**glyS Glycine--tRNA ligase beta subunit, Bordetella pertussis [Q7W0Q5]**

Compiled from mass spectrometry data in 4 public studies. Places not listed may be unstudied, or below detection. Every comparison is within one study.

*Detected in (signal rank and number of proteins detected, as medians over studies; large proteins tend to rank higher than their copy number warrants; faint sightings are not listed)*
cultured cells: #290 of 1500 (4 studies, 220 to 340)

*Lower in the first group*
Bordetella pertussis Tohama I cultured in Steiner-Scholte medium | hfq deletion vs wild type, both in iron-replete medium | 1.6-fold (n=4)
Bordetella pertussis Tohama I bacterial cells grown in Stainer-Scholte medium | JN1 rplN 5'-UTR mutant vs wild type | 2.2-fold (n=3)